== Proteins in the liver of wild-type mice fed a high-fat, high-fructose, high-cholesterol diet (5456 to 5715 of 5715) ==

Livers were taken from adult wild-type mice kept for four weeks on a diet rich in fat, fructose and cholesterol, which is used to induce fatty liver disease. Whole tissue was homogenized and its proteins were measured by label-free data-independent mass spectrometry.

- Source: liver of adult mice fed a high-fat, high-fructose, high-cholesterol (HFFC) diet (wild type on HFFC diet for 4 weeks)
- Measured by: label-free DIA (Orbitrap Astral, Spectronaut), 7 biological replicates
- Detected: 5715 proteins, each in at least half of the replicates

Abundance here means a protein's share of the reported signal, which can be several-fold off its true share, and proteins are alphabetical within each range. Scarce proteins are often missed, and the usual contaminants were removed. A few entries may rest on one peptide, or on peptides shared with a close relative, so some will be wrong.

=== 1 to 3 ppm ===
ATP-binding cassette sub-family A member 9 (Abca9); ATP-binding cassette sub-family G member 3 (Abcg3); Double-stranded RNA-specific adenosine deaminase (Adar); Adhesion G protein-coupled receptor E5 (Adgre5); Axin interactor, dorsalization-associated protein (Aida); Albumin superfamily member 1 (Albfm1); Delta-1-pyrroline-5-carboxylate synthase (Aldh18a1); UDP-N-acetylglucosamine transferase subunit ALG14 (Alg14); ALS2 C-terminal-like protein (Als2cl); Anaphase-promoting complex subunit 1 (Anapc1); Ankyrin repeat domain-containing protein 49 (Ankrd49); Amyloid beta A4 precursor protein-binding family B member 1-interacting protein (Apbb1ip); Amyloid beta precursor like protein 2 (Aplp2); Rho GTPase-activating protein 25 (Arhgap25); Rho guanine nucleotide exchange factor 37 (Arhgef37); ADP-ribosylation factor-like protein 6-interacting protein 4 (Arl6ip4); Asparagine synthetase [glutamine-hydrolyzing] (Asns); Ataxin-3 (Atxn3); Beta-1,3-galactosyltransferase 6 (B3galt6); Bcl2-associated agonist of cell death (Bad); Bromodomain-containing protein 2 (Brd2); Bromodomain-containing protein 8 (Brd8).
Calmodulin-regulated spectrin-associated protein 2 (Camsap2); Serine-rich coiled-coil domain-containing protein 2 (Ccser2); Cadherin-20 (Cdh20); Cyclin-dependent kinase 12 (Cdk12); Chromodomain-helicase-DNA-binding protein 8 (Chd8); Cytochrome c oxidase assembly factor 4 homolog, mitochondrial (COA4); Coilin (Coil); Histone lysine acetyltransferase CREBBP (Crebbp); Crystallin beta-gamma domain containing 1 (Crybg1); Citrate synthase (Csl); Drebrin (Dbn1); DDB1- and CUL4-associated factor 5 (Dcaf5); ATP-dependent RNA helicase DDX51 (Ddx51); Protein DENND6A (Dennd6a); Derlin-3 (Derl3); Pre-mRNA-splicing factor ATP-dependent RNA helicase PRP16 (Dhx38); ATP-dependent RNA helicase DHX8 (Dhx8); DIS3-like exonuclease 1 (Dis3l); DnaJ homolog subfamily C member 16 (Dnajc16); DnaJ homolog subfamily C member 28 (Dnajc28); Dynamin-1 (Dnm1); Dedicator of cytokinesis protein 2 (Dock2).
Dedicator of cytokinesis protein 6 (Dock6); Dolichol kinase (Dolk); EH domain-binding protein 1 (Ehbp1); Protein ELFN1 (Elfn1); Ectopic P granules protein 5 homolog (Epg5); Epsin-3 (Epn3); General transcription and DNA repair factor IIH helicase/translocase subunit XPB (Ercc3); Protein FAM219B (Fam219b); Protein FAM234B (Fam234b); FYVE, RhoGEF and PH domain-containing protein 4 (Fgd4); FYVE, RhoGEF and PH domain-containing protein 6 (Fgd6); Four and a half LIM domains protein 3 (Fhl3); Polyphosphoinositide phosphatase (Fig4); Flt3-interacting zinc finger protein 1 (Fiz1); Formin-like protein 2 (Fmnl2); Formin-binding protein 1-like (Fnbp1l); GDP-fucose protein O-fucosyltransferase 4 (Fut11); Gem-associated protein 6 (Gemin6); GPALPP motifs-containing protein 1 (Gpalpp1); GPN-loop GTPase 1 (Gpn1); Integral membrane protein GPR180 (Gpr180); Glutathione S-transferase (Gstp3).
General transcription factor IIE subunit 1 (Gtf2e1); General transcription factor 3C polypeptide 1 (Gtf3c1); Homocysteine-responsive endoplasmic reticulum-resident ubiquitin-like domain member 2 protein (Herpud2); Inhibitor of Bruton tyrosine kinase (Ibtk); Interferon-induced protein with tetratricopeptide repeats 2 (Ifit2); Integrator complex subunit 14 (Ints14); Interleukin-1 receptor-associated kinase 1 (Irak1); Integrin alpha-6 (Itga6); Kalirin (Kalrn); Small conductance calcium-activated potassium channel protein 2 (Kcnn2/Kcnn3); Lysine-specific demethylase 2A (Kdm2a); Lysine-specific demethylase 3B (Kdm3b); Kinase D-interacting substrate of 220 kDa (Kidins220); Kelch domain-containing protein 10 (Klhdc10); Dolichyl-diphosphooligosaccharide--protein glycosyltransferase subunit KCP2 (Krtcap2); Inner nuclear membrane protein Man1 (Lemd3); DISP complex protein LRCH3 (Lrch3); Volume-regulated anion channel subunit LRRC8A (Lrrc8a); Volume-regulated anion channel subunit LRRC8C (Lrrc8c); Leucine-zipper-like transcriptional regulator 1 (Lztr1); Dual specificity mitogen-activated protein kinase kinase 7 (Map2k7); DNA replication licensing factor MCM6 (Mcm6).
DNA replication licensing factor MCM7 (Mcm7); Mediator of RNA polymerase II transcription subunit 15 (Med15); Mediator of RNA polymerase II transcription subunit 24 (Med24); Mediator of RNA polymerase II transcription subunit 4 (Med4); Protein N-lysine methyltransferase METTL21A (Mettl21A); Ubiquitin carboxyl-terminal hydrolase MINDY-2 (Mindy2); Myeloid cell nuclear differentiation antigen-like protein (Mndal); Vacuolar fusion protein MON1 homolog A (Mon1a); U3 small nucleolar ribonucleoprotein protein MPP10 (Mphosph10); M-phase phosphoprotein 6 (Mphosph6); Methionine-R-sulfoxide reductase B2, mitochondrial (Msrb2); Metastasis-associated protein MTA3 (Mta3); SOSS complex subunit B1 (Nabp2); Neurochondrin (Ncdn); Neutrophil cytosol factor 1 (Ncf1); Nuclear receptor corepressor 2 (Ncor2); Nuclear distribution protein nudE homolog 1 (Nde1); Nebulette (Nebl); Serine/threonine-protein kinase Nek1 (Nek1); NF-kappa-B inhibitor beta (Nfkbib); NACHT, LRR and PYD domains-containing protein 4C (Nlrp4c); Nucleolar protein 8 (Nol8).
Ribosome biogenesis protein NOP53 (Nop53); Atrial natriuretic peptide receptor 2 (Npr2); Prolyl 3-hydroxylase OGFOD1 (Ogfod1); OTU domain-containing protein 7B (Otud7b); MLV-related proviral Env polyprotein (P10404); Prolyl 3-hydroxylase 1 (P3h1); Phosphoprotein associated with glycosphingolipid-enriched microdomains 1 (Pag1); Protein mono-ADP-ribosyltransferase PARP16 (Parp16); InaD-like protein (Patj); Protein polybromo-1 (Pbrm1); 3',5'-cyclic-AMP phosphodiesterase 4C (Pde4c); High affinity cAMP-specific and IBMX-insensitive 3',5'-cyclic phosphodiesterase 8A (Pde8a); CDP-diacylglycerol--glycerol-3-phosphate 3-phosphatidyltransferase, mitochondrial (Pgs1); Pleckstrin homology like domain, family B, member 3 (Phldb3); Phosphatidylinositol 4-kinase type 2-beta (Pi4k2b); Membrane-associated phosphatidylinositol transfer protein 2 (Pitpnm2); 1-phosphatidylinositol 4,5-bisphosphate phosphodiesterase (Plcb4); RNA-binding protein PNO1 (Pno1); GDP-fucose protein O-fucosyltransferase 1 (Pofut1); Serine/threonine-protein phosphatase 4 regulatory subunit 3B (Ppp4r3b); Prolyl endopeptidase-like (Prepl); Protein arginine N-methyltransferase 9 (Prmt9).
Presenilin-1 (Psen1); Prostaglandin F2 receptor negative regulator (Ptgfrn); Tyrosine-protein phosphatase non-receptor type 9 (Ptpn9); tRNA pseudouridine synthase Pus10 (Pus10); Uncharacterized protein CXorf38 homolog (Q8C5K5); Uncharacterized protein C19orf47 homolog (Q8R3Y5); R3H domain-containing protein 2 (R3hdm2); RNA-binding protein 28 (Rbm28); Raftlin (Rftn1); Rapamycin-insensitive companion of mTOR (Rictor); E3 ubiquitin-protein ligase RNF13 (Rnf13); E3 ubiquitin-protein ligase RNF170 (Rnf170); mRNA-capping enzyme (Rngtt); Protein XRP2 (Rp2); RPA-interacting protein (Rpain); Ribonuclease P protein subunit p38 (Rpp38); Remodeling and spacing factor 1 (Rsf1); SAM and SH3 domain-containing protein 1 (Sash1); Splicing factor, arginine/serine-rich 19 (Scaf1); Saccharopine dehydrogenase-like oxidoreductase (Sccpdh); Sentrin-specific protease 3 (Senp3); Septin-6 (Septin6).
Protein SERAC1 (Serac1); Serpin A11 (Serpina11); Serine/threonine-protein kinase Sgk3 (Sgk3); SH2B adapter protein 1 (Sh2b1); Sialoadhesin (Siglec1); Solute carrier family 22 member 21 (Slc22a21/Slc22a5); Solute carrier family 25 member 47 (Slc25a47); Proton-coupled amino acid transporter 1 (Slc36a1); Mothers against decapentaplegic homolog 3 (Smad3); SWI/SNF-related matrix-associated actin-dependent regulator of chromatin subfamily A containing DEAD/H box 1 (Smarcad1); SWI/SNF complex subunit SMARCC1 (Smarcc1); Small integral membrane protein 14 (Smim14); Sphingomyelin phosphodiesterase 3 (Smpd3); Sorting nexin-24 (Snx24); Transcription factor Sp2 (Sp2); SLIT-ROBO Rho GTPase-activating protein 2 (Srgap2); STING ER exit protein (Steep1); Serine/threonine-protein kinase 10 (Stk10); STE20-related kinase adapter protein beta (Stradb); SUN domain-containing protein 1 (Sun1); Nesprin-2 (Syne2); Thromboxane-A synthase (Tbxas1).
Transcobalamin-2 (Tcn2); Terminal nucleotidyltransferase 4B (Tent4b); Telomeric repeat-binding factor 2 (Terf2); Telomeric repeat-binding factor 2-interacting protein 1 (Terf2ip); Transferrin receptor protein 1 (Tfrc); Transmembrane 6 superfamily member 2 (Tm6sf2); Transmembrane protein 102 (Tmem102); DNA topoisomerase I, mitochondrial (Top1mt); DNA topoisomerase 2-alpha (Top2a); Taperin (Tprn); Trafficking protein particle complex subunit 6A (Trappc6a); Trem-like transcript 1 protein (Treml1); E3 ubiquitin-protein ligase TRIM32 (Trim32); Ubiquitin-ribosomal protein eL40 fusion protein (Uba52); Ubiquitin carboxyl-terminal hydrolase 33 (Usp33); Something about silencing protein 10 (Utp3); Protein virilizer homolog (Virma); WD repeat and FYVE domain-containing protein 3 (Wdfy3); WD repeat-containing protein 70 (Wdr70); WD repeat-containing protein 75 (Wdr75); WD repeat domain phosphoinositide-interacting protein 1 (Wipi1); NEDD4-like E3 ubiquitin-protein ligase WWP2 (Wwp2).
Yae1 domain containing 1 (Yae1d1); Protein YIF1A (Yif1a); Splicing factor YJU2 (Yju2); Protein yippee-like 5 (Ypel5); Zinc finger and BTB domain-containing protein 7A (Zbtb7a); Protrudin (Zfyve27); Zinc finger protein 330 (Znf330); Zinc finger HIT domain-containing protein 2 (Znhit2); Zinc finger and SCAN domain-containing protein 26 (Zscan26).

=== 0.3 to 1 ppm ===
RIKEN cDNA 2310009B15 gene (2310009B15Rik); Apolipoprotein B receptor (Apobr); Apolipoprotein C-II (Apoc2); Atlastin-1 (Atl1); Bromodomain-containing protein 1 (Brd1); Calcineurin-binding protein cabin-1 (Cabin1); Creatine kinase M-type (Ckm); Calcium-activated chloride channel regulator 3A-1 (Clca3a1); Steroid 17-alpha-hydroxylase/17,20 lyase (Cyp17a1); Probable ATP-dependent RNA helicase DDX27 (Ddx27).
Protein DGCR6 (Dgcr6); Diphthine--ammonia ligase (Dph6); ATP-dependent RNA helicase homolog DQX1 (Dqx1); Segment polarity protein dishevelled homolog DVL-2 (Dvl2/Dvl3); Eukaryotic elongation factor 2 kinase (Eef2k); Eukaryotic translation initiation factor 3 subunit J-B (Eif3j2); Exonuclease 3'-5' domain-containing protein 2 (Exd2); Choline/ethanolamine transporter FLVCR2 (Flvcr2); GTPase IMAP family member 8 (Gimap8); GTP-binding protein 10 (Gtpbp10).
Histone deacetylase 3 (Hdac3); Importin-13 (Ipo13); Lysine-specific demethylase 6A (Kdm6a); Kelch-like protein 25 (Klhl25); Leucine-rich repeat-containing protein 14 (Lrrc14); Alpha-1,6-mannosylglycoprotein 6-beta-N-acetylglucosaminyltransferase A (Mgat5); C-type mannose receptor 2 (Mrc2); Neuroguidin (Ngdn); 28S rRNA (cytosine-C(5))-methyltransferase (Nsun5); 8-oxo-dGDP phosphatase NUDT18 (Nudt18).
Ig heavy chain V region 102 (P01750); Purkinje cell protein 4-like protein 1 (Pcp4l1); Prenylcysteine oxidase 1-like (Pcyox1l); Histone lysine demethylase PHF8 (Phf8); Protein Largen (Prr16); RNA-binding motif, single-stranded-interacting protein 2 (Rbms2); Rabenosyn-5 (Rbsn); RELT-like protein 1 (Rell1); Neutral amino acid transporter A (Slc1a4); Solute carrier family 25 member 35 (Slc25a35).
Sodium-driven chloride bicarbonate exchanger (Slc4a10); Smad nuclear-interacting protein 1 (Snip1); Serum response factor-binding protein 1 (Srfbp1); Transmembrane and coiled-coil domain-containing protein 4 (Tmco4); Speckle targeted PIP5K1A-regulated poly(A) polymerase (Tut1); Serine/threonine-protein kinase ULK1 (Ulk1); URB2 ribosome biogenesis 2 homolog (S. cerevisiae) (Urb2); Ubiquitin carboxyl-terminal hydrolase 45 (Usp45); Vacuolar protein sorting-associated protein 41 homolog (Vps41); WD and tetratricopeptide repeats protein 1 (Wdtc1).

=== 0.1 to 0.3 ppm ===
RNA helicase (Ddx19b); SOSS complex subunit C (Inip); Uveal autoantigen with coiled-coil domains and ankyrin repeats (Uaca).